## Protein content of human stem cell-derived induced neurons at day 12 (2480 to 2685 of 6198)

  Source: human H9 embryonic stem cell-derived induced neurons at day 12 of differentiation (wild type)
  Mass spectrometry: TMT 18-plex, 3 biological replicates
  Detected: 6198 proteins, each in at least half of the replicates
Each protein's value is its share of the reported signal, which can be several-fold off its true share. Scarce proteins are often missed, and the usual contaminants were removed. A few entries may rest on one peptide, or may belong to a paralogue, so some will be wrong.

{"Symbol": "KRR1", "Protein name": "KRR1 small subunit processome component homolog", "Share (ppm)": 87}
{"Symbol": "SEC24B", "Protein name": "Protein transport protein Sec24B", "Share (ppm)": 87}
{"Symbol": "GABBR1", "Protein name": "Gamma-aminobutyric acid type B receptor subunit 1", "Share (ppm)": 87}
{"Symbol": "CERS6", "Protein name": "Ceramide synthase 6", "Share (ppm)": 87}
{"Symbol": "WASF2", "Protein name": "Actin-binding protein WASF2", "Share (ppm)": 87}
{"Symbol": "FAH", "Protein name": "Fumarylacetoacetase", "Share (ppm)": 86}
{"Symbol": "CNOT4", "Protein name": "CCR4-NOT transcription complex subunit 4", "Share (ppm)": 86}
{"Symbol": "TMF1", "Protein name": "TATA element modulatory factor", "Share (ppm)": 86}
{"Symbol": "NAB2", "Protein name": "NGFI-A-binding protein 2", "Share (ppm)": 86}
{"Symbol": "CTDP1", "Protein name": "RNA polymerase II subunit A C-terminal domain phosphatase", "Share (ppm)": 86}
{"Symbol": "HDAC4", "Protein name": "Histone deacetylase 4", "Share (ppm)": 86}
{"Symbol": "ADSS2", "Protein name": "Adenylosuccinate synthetase isozyme 2", "Share (ppm)": 86}
{"Symbol": "CCDC124", "Protein name": "Coiled-coil domain-containing protein 124", "Share (ppm)": 86}
{"Symbol": "RRM2B", "Protein name": "Ribonucleoside-diphosphate reductase subunit M2 B", "Share (ppm)": 86}
{"Symbol": "COG7", "Protein name": "Conserved oligomeric Golgi complex subunit 7", "Share (ppm)": 86}
{"Symbol": "MVD", "Protein name": "Diphosphomevalonate decarboxylase", "Share (ppm)": 86}
{"Symbol": "SIPA1L3", "Protein name": "Signal-induced proliferation-associated 1-like protein 3", "Share (ppm)": 86}
{"Symbol": "AP3M1", "Protein name": "AP-3 complex subunit mu-1", "Share (ppm)": 85}
{"Symbol": "RPL27", "Protein name": "Large ribosomal subunit protein eL27", "Share (ppm)": 85}
{"Symbol": "ACAD9", "Protein name": "Complex I assembly factor ACAD9, mitochondrial", "Share (ppm)": 85}
{"Symbol": "UNC13B", "Protein name": "Protein unc-13 homolog B", "Share (ppm)": 85}
{"Symbol": "RETSAT", "Protein name": "All-trans-retinol 13,14-reductase", "Share (ppm)": 85}
{"Symbol": "PPP2R5D", "Protein name": "Serine/threonine-protein phosphatase 2A 56 kDa regulatory subunit delta isoform", "Share (ppm)": 85}
{"Symbol": "SYP", "Protein name": "Synaptophysin", "Share (ppm)": 85}
{"Symbol": "CENPK", "Protein name": "Centromere protein K", "Share (ppm)": 85}
{"Symbol": "EIF4ENIF1", "Protein name": "Eukaryotic translation initiation factor 4E transporter", "Share (ppm)": 85}
{"Symbol": "RAB3C", "Protein name": "Ras-related protein Rab-3C", "Share (ppm)": 85}
{"Symbol": "PABIR2", "Protein name": "PABIR family member 2", "Share (ppm)": 85}
{"Symbol": "TERF2", "Protein name": "Telomeric repeat-binding factor 2", "Share (ppm)": 85}
{"Symbol": "PHF20L1", "Protein name": "PHD finger protein 20-like protein 1", "Share (ppm)": 85}
{"Symbol": "ACTR3B", "Protein name": "Actin-related protein 3B", "Share (ppm)": 85}
{"Symbol": "SMARCD2", "Protein name": "SWI/SNF-related matrix-associated actin-dependent regulator of chromatin subfamily D member 2", "Share (ppm)": 85}
{"Symbol": "MTHFR", "Protein name": "Methylenetetrahydrofolate reductase (NADPH)", "Share (ppm)": 85}
{"Symbol": "MCAM", "Protein name": "Cell surface glycoprotein MUC18", "Share (ppm)": 85}
{"Symbol": "ACP2", "Protein name": "Lysosomal acid phosphatase", "Share (ppm)": 85}
{"Symbol": "RBM28", "Protein name": "RNA-binding protein 28", "Share (ppm)": 85}
{"Symbol": "ARID3B", "Protein name": "AT-rich interactive domain-containing protein 3B", "Share (ppm)": 84}
{"Symbol": "PRKACA", "Protein name": "cAMP-dependent protein kinase catalytic subunit alpha", "Share (ppm)": 84}
{"Symbol": "CRYBG3", "Protein name": "Very large A-kinase anchor protein", "Share (ppm)": 84}
{"Symbol": "NCAPD2", "Protein name": "Condensin complex subunit 1", "Share (ppm)": 84}
{"Symbol": "SH3GL1", "Protein name": "Endophilin-A2", "Share (ppm)": 84}
{"Symbol": "GPT2", "Protein name": "Alanine aminotransferase 2", "Share (ppm)": 84}
{"Symbol": "COG4", "Protein name": "Conserved oligomeric Golgi complex subunit 4", "Share (ppm)": 84}
{"Symbol": "POFUT1", "Protein name": "GDP-fucose protein O-fucosyltransferase 1", "Share (ppm)": 84}
{"Symbol": "POGLUT2", "Protein name": "Protein O-glucosyltransferase 2", "Share (ppm)": 84}
{"Symbol": "TRMT6", "Protein name": "tRNA (adenine(58)-N(1))-methyltransferase non-catalytic subunit TRM6", "Share (ppm)": 84}
{"Symbol": "INPP4A", "Protein name": "Inositol polyphosphate-4-phosphatase type I A", "Share (ppm)": 84}
{"Symbol": "FAU", "Protein name": "Ubiquitin-like FUBI-ribosomal protein eS30 fusion protein", "Share (ppm)": 84}
{"Symbol": "SHPK", "Protein name": "Sedoheptulokinase", "Share (ppm)": 84}
{"Symbol": "MAPRE2", "Protein name": "Microtubule-associated protein RP/EB family member 2", "Share (ppm)": 84}
{"Symbol": "NDUFAB1", "Protein name": "Acyl carrier protein, mitochondrial", "Share (ppm)": 83}
{"Symbol": "FRG1", "Protein name": "Protein FRG1", "Share (ppm)": 83}
{"Symbol": "GSPT2", "Protein name": "Eukaryotic peptide chain release factor GTP-binding subunit ERF3B", "Share (ppm)": 83}
{"Symbol": "QKI", "Protein name": "KH domain-containing RNA-binding protein QKI", "Share (ppm)": 83}
{"Symbol": "NT5C2", "Protein name": "Cytosolic purine 5'-nucleotidase", "Share (ppm)": 83}
{"Symbol": "DDX47", "Protein name": "Probable ATP-dependent RNA helicase DDX47", "Share (ppm)": 83}
{"Symbol": "ACSS3", "Protein name": "Acyl-CoA synthetase short-chain family member 3, mitochondrial", "Share (ppm)": 83}
{"Symbol": "CELF2", "Protein name": "CUGBP Elav-like family member 2", "Share (ppm)": 83}
{"Symbol": "NSMCE4A", "Protein name": "Non-structural maintenance of chromosomes element 4 homolog A", "Share (ppm)": 83}
{"Symbol": "CZIB", "Protein name": "CXXC motif containing zinc binding protein", "Share (ppm)": 83}
{"Symbol": "NT5DC3", "Protein name": "5'-nucleotidase domain-containing protein 3", "Share (ppm)": 83}
{"Symbol": "CLP1", "Protein name": "Polyribonucleotide 5'-hydroxyl-kinase Clp1", "Share (ppm)": 83}
{"Symbol": "CPSF3", "Protein name": "Cleavage and polyadenylation specificity factor subunit 3", "Share (ppm)": 83}
{"Symbol": "ZW10", "Protein name": "Centromere/kinetochore protein zw10 homolog", "Share (ppm)": 83}
{"Symbol": "XPC", "Protein name": "DNA repair protein complementing XP-C cells", "Share (ppm)": 83}
{"Symbol": "DDX19A", "Protein name": "ATP-dependent RNA helicase DDX19A", "Share (ppm)": 83}
{"Symbol": "CEP41", "Protein name": "Centrosomal protein of 41 kDa", "Share (ppm)": 83}
{"Symbol": "DUS3L", "Protein name": "tRNA-dihydrouridine(47) synthase [NAD(P)(+)]-like", "Share (ppm)": 83}
{"Symbol": "PRIM1", "Protein name": "DNA primase small subunit", "Share (ppm)": 83}
{"Symbol": "GCAT", "Protein name": "2-amino-3-ketobutyrate coenzyme A ligase, mitochondrial", "Share (ppm)": 83}
{"Symbol": "DAB2IP", "Protein name": "Disabled homolog 2-interacting protein", "Share (ppm)": 83}
{"Symbol": "HM13", "Protein name": "Signal peptide peptidase", "Share (ppm)": 82}
{"Symbol": "GNL1", "Protein name": "Guanine nucleotide-binding protein-like 1", "Share (ppm)": 82}
{"Symbol": "TMEM63B", "Protein name": "Mechanosensitive cation channel TMEM63B", "Share (ppm)": 82}
{"Symbol": "LPGAT1", "Protein name": "Acyl-CoA:lysophosphatidylglycerol acyltransferase 1", "Share (ppm)": 82}
{"Symbol": "SRP72", "Protein name": "Signal recognition particle subunit SRP72", "Share (ppm)": 82}
{"Symbol": "PSME3IP1", "Protein name": "PSME3-interacting protein", "Share (ppm)": 82}
{"Symbol": "ARMC1", "Protein name": "Armadillo repeat-containing protein 1", "Share (ppm)": 82}
{"Symbol": "NARS2", "Protein name": "Asparaginyl-tRNA synthetase", "Share (ppm)": 82}
{"Symbol": "EIF4E2", "Protein name": "Eukaryotic translation initiation factor 4E type 2", "Share (ppm)": 82}
{"Symbol": "NAE1", "Protein name": "NEDD8-activating enzyme E1 regulatory subunit", "Share (ppm)": 82}
{"Symbol": "WDR74", "Protein name": "WD repeat-containing protein 74", "Share (ppm)": 82}
{"Symbol": "GATC", "Protein name": "Glutamyl-tRNA(Gln) amidotransferase subunit C, mitochondrial", "Share (ppm)": 82}
{"Symbol": "SELENOH", "Protein name": "Selenoprotein H", "Share (ppm)": 82}
{"Symbol": "METAP2", "Protein name": "Methionine aminopeptidase 2", "Share (ppm)": 82}
{"Symbol": "FUCA1", "Protein name": "Tissue alpha-L-fucosidase", "Share (ppm)": 82}
{"Symbol": "PPME1", "Protein name": "Protein phosphatase methylesterase 1", "Share (ppm)": 82}
{"Symbol": "ANK3", "Protein name": "Ankyrin-3", "Share (ppm)": 81}
{"Symbol": "LRRFIP2", "Protein name": "Leucine-rich repeat flightless-interacting protein 2", "Share (ppm)": 81}
{"Symbol": "SSR1", "Protein name": "Translocon-associated protein subunit alpha", "Share (ppm)": 81}
{"Symbol": "ANAPC1", "Protein name": "Anaphase-promoting complex subunit 1", "Share (ppm)": 81}
{"Symbol": "LSG1", "Protein name": "Large subunit GTPase 1 homolog", "Share (ppm)": 81}
{"Symbol": "SENP1", "Protein name": "Sentrin-specific protease 1", "Share (ppm)": 81}
{"Symbol": "ROR1", "Protein name": "Inactive tyrosine-protein kinase transmembrane receptor ROR1", "Share (ppm)": 81}
{"Symbol": "GBE1", "Protein name": "1,4-alpha-glucan-branching enzyme", "Share (ppm)": 81}
{"Symbol": "RPS20", "Protein name": "Small ribosomal subunit protein uS10", "Share (ppm)": 81}
{"Symbol": "OXSM", "Protein name": "3-oxoacyl-[acyl-carrier-protein] synthase, mitochondrial", "Share (ppm)": 81}
{"Symbol": "STIM1", "Protein name": "Stromal interaction molecule 1", "Share (ppm)": 81}
{"Symbol": "ACTR3", "Protein name": "Actin-related protein 3", "Share (ppm)": 81}
{"Symbol": "PHAX", "Protein name": "Phosphorylated adapter RNA export protein", "Share (ppm)": 81}
{"Symbol": "MAP2K2", "Protein name": "Dual specificity mitogen-activated protein kinase kinase 2", "Share (ppm)": 81}
{"Symbol": "MPP3", "Protein name": "MAGUK p55 subfamily member 3", "Share (ppm)": 81}
{"Symbol": "TSR1", "Protein name": "Pre-rRNA-processing protein TSR1 homolog", "Share (ppm)": 80}
{"Symbol": "MRPL50", "Protein name": "Large ribosomal subunit protein mL50", "Share (ppm)": 80}
{"Symbol": "PSMD6", "Protein name": "26S proteasome non-ATPase regulatory subunit 6", "Share (ppm)": 80}
{"Symbol": "OTUD7A", "Protein name": "OTU domain-containing protein 7A", "Share (ppm)": 80}
{"Symbol": "POMK", "Protein name": "Protein O-mannose kinase", "Share (ppm)": 80}
{"Symbol": "RHOT2", "Protein name": "Mitochondrial Rho GTPase 2", "Share (ppm)": 80}
{"Symbol": "LUZP1", "Protein name": "Leucine zipper protein 1", "Share (ppm)": 80}
{"Symbol": "RPL13A", "Protein name": "Large ribosomal subunit protein uL13", "Share (ppm)": 80}
{"Symbol": "PARN", "Protein name": "Poly(A)-specific ribonuclease PARN", "Share (ppm)": 80}
{"Symbol": "TRAF3", "Protein name": "TNF receptor-associated factor 3", "Share (ppm)": 80}
{"Symbol": "EDEM3", "Protein name": "ER degradation-enhancing alpha-mannosidase-like protein 3", "Share (ppm)": 80}
{"Symbol": "IPO11", "Protein name": "Importin-11", "Share (ppm)": 80}
{"Symbol": "MED23", "Protein name": "Mediator of RNA polymerase II transcription subunit 23", "Share (ppm)": 80}
{"Symbol": "RHOC", "Protein name": "Rho-related GTP-binding protein RhoC", "Share (ppm)": 80}
{"Symbol": "MRPL38", "Protein name": "Large ribosomal subunit protein mL38", "Share (ppm)": 80}
{"Symbol": "ZC3H7A", "Protein name": "Zinc finger CCCH domain-containing protein 7A", "Share (ppm)": 80}
{"Symbol": "DUSP12", "Protein name": "Dual specificity protein phosphatase 12", "Share (ppm)": 80}
{"Symbol": "ZNF711", "Protein name": "Zinc finger protein 711", "Share (ppm)": 80}
{"Symbol": "SRRM1", "Protein name": "Serine/arginine repetitive matrix protein 1", "Share (ppm)": 80}
{"Symbol": "CUX1", "Protein name": "Homeobox protein cut-like 1", "Share (ppm)": 80}
{"Symbol": "TSC22D1", "Protein name": "TSC22 domain family protein 1", "Share (ppm)": 80}
{"Symbol": "UTP18", "Protein name": "U3 small nucleolar RNA-associated protein 18 homolog", "Share (ppm)": 80}
{"Symbol": "FUBP3", "Protein name": "Far upstream element-binding protein 3", "Share (ppm)": 80}
{"Symbol": "QDPR", "Protein name": "Dihydropteridine reductase", "Share (ppm)": 80}
{"Symbol": "RAP1GDS1", "Protein name": "Rap1 GTPase-GDP dissociation stimulator 1", "Share (ppm)": 80}
{"Symbol": "CPSF6", "Protein name": "Cleavage and polyadenylation specificity factor subunit 6", "Share (ppm)": 80}
{"Symbol": "GNS", "Protein name": "N-acetylglucosamine-6-sulfatase", "Share (ppm)": 80}
{"Symbol": "PQBP1", "Protein name": "Polyglutamine-binding protein 1", "Share (ppm)": 80}
{"Symbol": "STX1A", "Protein name": "Syntaxin-1A", "Share (ppm)": 80}
{"Symbol": "KIF13B", "Protein name": "Kinesin-like protein KIF13B", "Share (ppm)": 80}
{"Symbol": "NRP2", "Protein name": "Neuropilin-2", "Share (ppm)": 79}
{"Symbol": "PRORP", "Protein name": "Mitochondrial ribonuclease P catalytic subunit", "Share (ppm)": 79}
{"Symbol": "TTC7B", "Protein name": "Tetratricopeptide repeat protein 7B", "Share (ppm)": 79}
{"Symbol": "ST18", "Protein name": "Suppression of tumorigenicity 18 protein", "Share (ppm)": 79}
{"Symbol": "CCNL1", "Protein name": "Cyclin-L1", "Share (ppm)": 79}
{"Symbol": "SHPRH", "Protein name": "E3 ubiquitin-protein ligase SHPRH", "Share (ppm)": 79}
{"Symbol": "PSMB1", "Protein name": "Proteasome subunit beta type-1", "Share (ppm)": 79}
{"Symbol": "C19orf53", "Protein name": "Leydig cell tumor 10 kDa protein homolog", "Share (ppm)": 79}
{"Symbol": "CHMP1B", "Protein name": "Charged multivesicular body protein 1b", "Share (ppm)": 79}
{"Symbol": "CTPS2", "Protein name": "CTP synthase 2", "Share (ppm)": 79}
{"Symbol": "SORD", "Protein name": "Sorbitol dehydrogenase", "Share (ppm)": 79}
{"Symbol": "MED14", "Protein name": "Mediator of RNA polymerase II transcription subunit 14", "Share (ppm)": 79}
{"Symbol": "FOXK2", "Protein name": "Forkhead box protein K2", "Share (ppm)": 79}
{"Symbol": "PANK4", "Protein name": "4'-phosphopantetheine phosphatase", "Share (ppm)": 79}
{"Symbol": "PICALM", "Protein name": "Phosphatidylinositol-binding clathrin assembly protein", "Share (ppm)": 79}
{"Symbol": "POLDIP2", "Protein name": "Polymerase delta-interacting protein 2", "Share (ppm)": 79}
{"Symbol": "FGD6", "Protein name": "FYVE, RhoGEF and PH domain-containing protein 6", "Share (ppm)": 79}
{"Symbol": "GTPBP4", "Protein name": "GTP-binding protein 4", "Share (ppm)": 79}
{"Symbol": "CLTB", "Protein name": "Clathrin light chain B", "Share (ppm)": 79}
{"Symbol": "CFAP36", "Protein name": "Cilia- and flagella-associated protein 36", "Share (ppm)": 79}
{"Symbol": "ZNF516", "Protein name": "Zinc finger protein 516", "Share (ppm)": 78}
{"Symbol": "EXOC5", "Protein name": "Exocyst complex component 5", "Share (ppm)": 78}
{"Symbol": "PHF2", "Protein name": "Lysine-specific demethylase PHF2", "Share (ppm)": 78}
{"Symbol": "UBN1", "Protein name": "Ubinuclein-1", "Share (ppm)": 78}
{"Symbol": "IFIT5", "Protein name": "Interferon-induced protein with tetratricopeptide repeats 5", "Share (ppm)": 78}
{"Symbol": "EHMT1", "Protein name": "Histone-lysine N-methyltransferase EHMT1", "Share (ppm)": 78}
{"Symbol": "STK11IP", "Protein name": "Serine/threonine-protein kinase 11-interacting protein", "Share (ppm)": 78}
{"Symbol": "DIP2C", "Protein name": "Disco-interacting protein 2 homolog C", "Share (ppm)": 78}
{"Symbol": "HIF1AN", "Protein name": "Hypoxia-inducible factor 1-alpha inhibitor", "Share (ppm)": 78}
{"Symbol": "KLC4", "Protein name": "Kinesin light chain 4", "Share (ppm)": 78}
{"Symbol": "DNAJC6", "Protein name": "Auxilin", "Share (ppm)": 78}
{"Symbol": "EXOSC5", "Protein name": "Exosome complex component RRP46", "Share (ppm)": 78}
{"Symbol": "PKN2", "Protein name": "Serine/threonine-protein kinase N2", "Share (ppm)": 78}
{"Symbol": "PCID2", "Protein name": "PCI domain-containing protein 2", "Share (ppm)": 78}
{"Symbol": "RABL3", "Protein name": "Rab-like protein 3", "Share (ppm)": 78}
{"Symbol": "FSD1L", "Protein name": "FSD1-like protein", "Share (ppm)": 78}
{"Symbol": "LUC7L", "Protein name": "Putative RNA-binding protein Luc7-like 1", "Share (ppm)": 78}
{"Symbol": "ACTB", "Protein name": "Actin, cytoplasmic 1", "Share (ppm)": 78}
{"Symbol": "TCAF1", "Protein name": "TRPM8 channel-associated factor 1", "Share (ppm)": 78}
{"Symbol": "LYPLA1", "Protein name": "Acyl-protein thioesterase 1", "Share (ppm)": 78}
{"Symbol": "TNPO2", "Protein name": "Transportin-2", "Share (ppm)": 78}
{"Symbol": "MTMR6", "Protein name": "Phosphatidylinositol-3,5-bisphosphate 3-phosphatase MTMR6", "Share (ppm)": 78}
{"Symbol": "RABL6", "Protein name": "Rab-like protein 6", "Share (ppm)": 78}
{"Symbol": "HERC1", "Protein name": "Probable E3 ubiquitin-protein ligase HERC1", "Share (ppm)": 78}
{"Symbol": "XPOT", "Protein name": "Exportin-T", "Share (ppm)": 78}
{"Symbol": "AP2S1", "Protein name": "AP-2 complex subunit sigma", "Share (ppm)": 78}
{"Symbol": "PPP4R3B", "Protein name": "Serine/threonine-protein phosphatase 4 regulatory subunit 3B", "Share (ppm)": 78}
{"Symbol": "TXNDC5", "Protein name": "Thioredoxin domain-containing protein 5", "Share (ppm)": 77}
{"Symbol": "BAX", "Protein name": "Apoptosis regulator BAX", "Share (ppm)": 77}
{"Symbol": "SOD2", "Protein name": "Superoxide dismutase [Mn], mitochondrial", "Share (ppm)": 77}
{"Symbol": "SYF2", "Protein name": "Pre-mRNA-splicing factor SYF2", "Share (ppm)": 77}
{"Symbol": "SAAL1", "Protein name": "Protein SAAL1", "Share (ppm)": 77}
{"Symbol": "STK38L", "Protein name": "Serine/threonine-protein kinase 38-like", "Share (ppm)": 77}
{"Symbol": "SLC25A3", "Protein name": "Solute carrier family 25 member 3", "Share (ppm)": 77}
{"Symbol": "MIX23", "Protein name": "Protein MIX23", "Share (ppm)": 77}
{"Symbol": "ATP9B", "Protein name": "Probable phospholipid-transporting ATPase IIB", "Share (ppm)": 77}
{"Symbol": "ATP6V0A1", "Protein name": "V-type proton ATPase 116 kDa subunit a 1", "Share (ppm)": 77}
{"Symbol": "MCM3AP", "Protein name": "Germinal-center associated nuclear protein", "Share (ppm)": 77}
{"Symbol": "BCAS2", "Protein name": "Pre-mRNA-splicing factor SPF27", "Share (ppm)": 77}
{"Symbol": "TEAD3", "Protein name": "Transcriptional enhancer factor TEF-5", "Share (ppm)": 77}
{"Symbol": "ACTR5", "Protein name": "Actin-related protein 5", "Share (ppm)": 77}
{"Symbol": "LRRC57", "Protein name": "Leucine-rich repeat-containing protein 57", "Share (ppm)": 77}
{"Symbol": "SMU1", "Protein name": "WD40 repeat-containing protein SMU1", "Share (ppm)": 77}
{"Symbol": "SF3A2", "Protein name": "Splicing factor 3A subunit 2", "Share (ppm)": 77}
{"Symbol": "ABI2", "Protein name": "Abl interactor 2", "Share (ppm)": 77}
{"Symbol": "VPS16", "Protein name": "Vacuolar protein sorting-associated protein 16 homolog", "Share (ppm)": 77}
{"Symbol": "EPM2AIP1", "Protein name": "EPM2A-interacting protein 1", "Share (ppm)": 77}
{"Symbol": "NDRG4", "Protein name": "Protein NDRG4", "Share (ppm)": 76}
{"Symbol": "VANGL2", "Protein name": "Vang-like protein 2", "Share (ppm)": 76}
{"Symbol": "VPS33A", "Protein name": "Vacuolar protein sorting-associated protein 33A", "Share (ppm)": 76}
{"Symbol": "CDK1", "Protein name": "Cyclin-dependent kinase 1", "Share (ppm)": 76}
{"Symbol": "TMX3", "Protein name": "Protein disulfide-isomerase TMX3", "Share (ppm)": 76}
{"Symbol": "SEPTIN6", "Protein name": "Septin-6", "Share (ppm)": 76}
{"Symbol": "PRRT3", "Protein name": "Proline-rich transmembrane protein 3", "Share (ppm)": 76}